# RMC1 Regulator of MON1-CCZ1 in Chlorocebus sabaeus

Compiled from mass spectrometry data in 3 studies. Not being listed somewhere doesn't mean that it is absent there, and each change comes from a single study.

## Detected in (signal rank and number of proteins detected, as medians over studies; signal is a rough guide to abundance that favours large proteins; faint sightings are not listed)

  Vero E6 cells (Chlorocebus sabaeus with Severe acute respiratory syndrome coronavirus 2) — no. 2900 of 5200 (2 studies, 2600 to 3200)
  Vero E6 cells — no. 2800 of 5100 (2 studies, 2100 to 3500)
  COS-7 cells — no. 4200 of 7900 (1 study)